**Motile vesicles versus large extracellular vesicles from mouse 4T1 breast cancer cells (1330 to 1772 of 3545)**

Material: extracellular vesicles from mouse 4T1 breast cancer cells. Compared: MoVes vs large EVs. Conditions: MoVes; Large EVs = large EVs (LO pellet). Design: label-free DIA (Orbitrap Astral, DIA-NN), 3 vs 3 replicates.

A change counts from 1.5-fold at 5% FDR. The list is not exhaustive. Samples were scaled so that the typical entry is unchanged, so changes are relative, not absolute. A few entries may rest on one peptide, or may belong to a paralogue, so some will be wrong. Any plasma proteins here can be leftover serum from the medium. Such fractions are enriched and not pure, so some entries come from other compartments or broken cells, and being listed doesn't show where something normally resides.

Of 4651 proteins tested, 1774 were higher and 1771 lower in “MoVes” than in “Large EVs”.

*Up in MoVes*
gene,fold
Cpox,5.9×
Mrps14,5.9×
Nptn,5.9×
Nccrp1,5.9×
Asah2,5.9×
Agrn,5.9×
Golm1,5.9×
Mrpl16,5.9×
Tor1a,5.9×
Mccc2,5.9×
Apoo,5.9×
Ccdc51,5.9×
Mtch1,5.9×
Lrp8,5.9×
Abcb10,5.9×
Hdhd5,5.9×
Gjc1,5.9×
Man2a1,5.9×
FRRS1,5.9×
Slc25a24,5.9×
Tmem30a,5.8×
Epha4,5.8×
Tmem41b,5.8×
Plekhb2,5.8×
Slc25a5,5.8×
Erlin1,5.8×
Sgms2,5.8×
Sdhc,5.8×
Yme1l1,5.8×
Shb,5.8×
Dcbld2,5.8×
Ca12,5.7×
Sirt3,5.7×
Col3a1,5.7×
Sod1,5.7×
Gde1,5.7×
Met,5.7×
Gsr,5.7×
Cpd,5.7×
Zmym2,5.6×
Scarb1,5.6×
Stoml2,5.6×
Sdhb,5.6×
Erlin2,5.6×
Rtl9,5.6×
Ddt,5.6×
Pdgfa,5.6×
Neo1,5.6×
Bcam,5.6×
Mgat4a,5.6×
Sdf4,5.6×
Aldh4a1,5.5×
Mgat1,5.5×
Fktn,5.5×
Fth1,5.5×
Timp2,5.5×
Palm,5.5×
Letmd1,5.5×
Dpy19l1,5.5×
B4galt7,5.5×
Mgat2,5.5×
Slc25a22,5.5×
Fut8,5.5×
Lgmn,5.4×
Mmab,5.4×
Eng,5.4×
Efcab14,5.4×
Megf8,5.4×
Alkbh7,5.4×
Nudt9,5.4×
Mtfmt,5.4×
Slc30a6,5.4×
Aldh2,5.4×
Abcb7,5.4×
C4b,5.4×
Cox4i1,5.4×
Slc25a19,5.4×
Tmem62,5.4×
Mrpl52,5.3×
Slc39a4,5.3×
Nipsnap2,5.3×
Mtnd1,5.3×
Slc25a25,5.3×
Dhrs4,5.3×
Emc1,5.3×
Lss,5.3×
Zmpste24,5.3×
Nid1,5.3×
Tomm40l,5.3×
Ppa2,5.3×
Tm9sf3,5.3×
Abhd14a,5.3×
Slc25a20,5.3×
C1galt1c1,5.3×
Ltbp3,5.3×
Sfxn1,5.3×
Plpbp,5.2×
Bola1,5.2×
Tor1aip2,5.2×
Cox5b,5.2×
Serhl,5.2×
St3gal4,5.2×
Sec11c,5.2×
Dlat,5.2×
Magt1,5.2×
Marchf5,5.2×
Tmem43,5.2×
Nnt,5.2×
Grn,5.2×
Slc30a5,5.2×
Slc25a51,5.2×
St6galnac4,5.2×
Slc25a40,5.2×
Nit2,5.2×
Plpp2,5.1×
Tmprss11e,5.1×
Atp5mf,5.1×
Mtco2,5.1×
Vamp3,5.1×
Acyp2,5.1×
Mogs,5.1×
Abcb11,5.1×
Nucb1,5.1×
Coa3,5.1×
Itgb1,5.1×
Sqor,5.1×
Herc2,5.1×
Cox10,5.1×
P4ha2,5.1×
Prorp,5.1×
Rars2,5.1×
Ftl1,5.1×
Rmnd1,5.1×
Timm50,5×
Man2b1,5×
Slc38a10,5×
Ndufs8,5×
Mtrf1,5×
Tm9sf1,5×
Cox6c,5×
Igfbp4,5×
Psenen,5×
Slc35b2,5×
Mrps18c,5×
Cox7a2,5×
Lemd2,5×
Pigq,5×
Bckdk,5×
Kiaa1549,5×
Pdhx,4.9×
Noct,4.9×
Pigb,4.9×
Acsl1,4.9×
Rfc1,4.9×
Cd276,4.9×
Flnb,4.9×
Casd1,4.9×
Dgcr2,4.9×
Rnf149,4.9×
Dnaja3,4.9×
Ccdc88a,4.8×
Mtif2,4.8×
Pdgfb,4.8×
Eri3,4.8×
Cyb5b,4.8×
Wars2,4.8×
Ndufa10,4.8×
Tgfb1,4.8×
Mul1,4.8×
Lrfn4,4.8×
Csgalnact2,4.8×
Ndufa11,4.8×
Gjb3,4.8×
Tspo,4.8×
Mgat5,4.8×
Ndufs5,4.8×
Tnfrsf23,4.7×
Ssr1,4.7×
Msra,4.7×
Crls1,4.7×
Mlec,4.7×
Mlycd,4.7×
Ddx28,4.7×
Smpdl3b,4.7×
Cav2,4.7×
Fam53c,4.7×
Tmem248,4.7×
Vars2,4.7×
Tor2a,4.7×
Pigo,4.7×
Nudt8,4.6×
Farp2,4.6×
Gatd3,4.6×
Tmeff1,4.6×
Rhbdf1,4.6×
Ccdc90b,4.6×
Stxbp6,4.6×
Dnajb14,4.6×
B4galt5,4.6×
Rpusd3,4.6×
Ust,4.6×
Eral1,4.6×
Msrb2,4.6×
Tmem143,4.6×
Tspan5,4.6×
Man1a2,4.6×
Pigx,4.5×
Ndufa8,4.5×
Baz1a,4.5×
Ndufa13,4.5×
Stim2,4.5×
Mettl15,4.5×
Sfxn2,4.5×
Cox7a2l,4.5×
Q8BN57,4.5×
Foxred1,4.5×
Pttg1ip,4.5×
Mpdu1,4.5×
Mfsd5,4.5×
Col4a1,4.5×
Hal,4.5×

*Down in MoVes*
gene,fold
Vps26b,5.1×
Dock7,5.1×
Csnk1d,5.1×
Gne,5.1×
Ptpn12,5.1×
Cip2a,5.1×
Septin7,5.1×
Nagk,5.1×
Get4,5.1×
Ifih1,5×
Zyx,5×
Yipf4,5×
Capn5,5×
Reep6,5×
Txlna,5×
Ptbp3,5×
Cnot11,5×
Parp12,5×
Wdr77,5×
Ipo9,5×
Eno1,5×
RTRAF,5×
Mob2,5×
Impa2,5×
Mat2a,4.9×
Atp9b,4.9×
Ankfy1,4.9×
Stip1,4.9×
Cavin1,4.9×
Ppp2ca,4.9×
Exoc7,4.9×
Dcps,4.9×
Strap,4.9×
Add3,4.9×
Gps1,4.9×
Dctn1,4.9×
Ppm1a,4.9×
Eif3d,4.9×
Vrk1,4.9×
Apex1,4.9×
Sntb2,4.9×
Asns,4.9×
Diaph2,4.8×
Vps35l,4.8×
Nup93,4.8×
Fndc3a,4.8×
Vbp1,4.8×
Heg1,4.8×
Anln,4.8×
Nup133,4.8×
Adk,4.8×
Afap1,4.8×
Osbpl9,4.8×
Map2k3,4.8×
Npm1,4.7×
Gpd1l,4.7×
Drg2,4.7×
Pggt1b,4.7×
Ddx19a,4.7×
Plaa,4.7×
Ubl4a,4.7×
Wnk1,4.7×
Eif4e2,4.7×
Ctu2,4.7×
Eif4e,4.7×
Rab11b,4.7×
Fcsk,4.7×
Uba3,4.7×
Git2,4.7×
Rap1gds1,4.7×
Fas,4.7×
Osbpl2,4.7×
Cherp,4.7×
Pfkfb2,4.7×
Cope,4.7×
Lancl1,4.6×
Txnl1,4.6×
Ago2,4.6×
Esd,4.6×
Ube2e3,4.6×
Lsm2,4.6×
Thumpd3,4.6×
Ctps2,4.6×
Cops3,4.6×
Bzw1,4.6×
Usp4,4.6×
Tiprl,4.6×
Aprt,4.6×
Npepl1,4.6×
Tnpo2,4.6×
Cltc,4.6×
Dcakd,4.6×
Sbf1,4.6×
Rpa1,4.6×
Parp9,4.6×
Ass1,4.5×
Ppp2r5a,4.5×
Abcc3,4.5×
Eny2,4.5×
Rhoc,4.5×
Pfkp,4.5×
Blvra,4.5×
Ppp1cb,4.5×
C2cd5,4.5×
Fntb,4.5×
Rab21,4.5×
Yipf2,4.5×
Slc25a17,4.5×
Mapk3,4.5×
Eif3b,4.5×
Acsl3,4.5×
Fam91a1,4.5×
Rab5a,4.4×
Pus7,4.4×
Ampd2,4.4×
Rab6a,4.4×
Tbc1d2,4.4×
Atp6v1h,4.4×
Rras,4.4×
Bzw2,4.4×
Gart,4.4×
Acox2,4.4×
Add1,4.4×
Cul3,4.4×
Tradd,4.4×
Triobp,4.4×
Plec,4.4×
Myo1b,4.4×
Kif2a,4.4×
Opa1,4.3×
Gnpnat1,4.3×
Shmt1,4.3×
Hpf1,4.3×
Stat5b,4.3×
Ttll12,4.3×
Smad3,4.3×
Ranbp1,4.3×
Cmpk2,4.3×
Gemin5,4.3×
Spp2,4.3×
Stambpl1,4.3×
Nmt1,4.3×
Dab2ip,4.3×
Frem1,4.3×
Rps6ka3,4.3×
Rab4b,4.3×
Rock1,4.3×
Ric8a,4.3×
Pigr,4.3×
Nub1,4.3×
Naa20,4.3×
Yars1,4.3×
Ikbkb,4.3×
Hspa14,4.3×
Ccdc93,4.3×
Gsk3b,4.3×
Chml,4.2×
Dpcd,4.2×
Psmb10,4.2×
Cndp2,4.2×
Nt5c,4.2×
Gmppb,4.2×
Gclm,4.2×
Prkag1,4.2×
Snrpd1,4.2×
Fmr1,4.2×
Rabgap1,4.2×
Ppl,4.2×
Cpsf3,4.2×
Ythdf3,4.2×
Pik3c2a,4.2×
Sf3b3,4.2×
Preb,4.2×
Elob,4.2×
Strn,4.2×
Herc4,4.2×
Clip2,4.2×
Heatr5b,4.2×
Vwa5a,4.1×
Il10rb,4.1×
Osbpl8,4.1×
Arhgef40,4.1×
Srm,4.1×
Gmpr2,4.1×
Diaph1,4.1×
Rnf123,4.1×
Dnajc2,4.1×
Sms,4.1×
Fbxo3,4.1×
Rprd1b,4.1×
Ap3m1,4.1×
Tmprss4,4.1×
Pacs1,4.1×
Lrch3,4.1×
Ica1,4.1×
Sirt2,4.1×
Gmppa,4.1×
Aarsd1,4.1×
Exoc1,4×
Anp32a,4×
Ubac1,4×
Hectd1,4×
Rragc,4×
Ppp2r5e,4×
Ddx1,4×
Cp,4×
Psmb8,4×
Psmd10,4×
Dnaja2,4×
Sec23b,4×
Heatr3,4×
Ipo7,4×
Csde1,4×
Srpk2,4×
Snx9,4×
Rft1,4×
Snx5,4×
Eif4b,4×
Purb,4×
Usp14,4×
Arf5,3.9×
Pafah1b3,3.9×